Rattus norvegicus Ash1l, Histone-lysine N-methyltransferase ASH1L

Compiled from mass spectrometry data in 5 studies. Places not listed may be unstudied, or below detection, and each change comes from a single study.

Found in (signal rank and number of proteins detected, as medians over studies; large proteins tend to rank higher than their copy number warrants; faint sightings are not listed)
- left ventricle; #1600 of 5400 (1 study)
- right ventricle; #2000 of 5300 (1 study)

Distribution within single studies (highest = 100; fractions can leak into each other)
- fractions of INS-1E cells: nucleus 100, membranes 12, whole 12

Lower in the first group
- 3 days of differentiation vs undifferentiated myoblasts [membrane-enriched fraction of rat L6 myoblast cell line differentiated into myotubes]: 1.4× (n=3)
- 7-day myotubes vs undifferentiated myoblasts [membrane-enriched fraction of rat L6 myoblast cell line differentiated into myotubes]: 1.6× (n=3)
- 3 h after oleic acid vs before treatment [lung tissue of rats]: 3.5× (n=3)

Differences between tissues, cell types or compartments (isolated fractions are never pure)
- nucleus vs total lysate [Rattus norvegicus INS-1E cells]: 8× higher (n=3)

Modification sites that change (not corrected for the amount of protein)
- S22 phosphorylation (A0A0G2K2W6): hyperosmotic stress vs untreated [differentiated rat L6 myotubes]: 1.6× higher (n=3)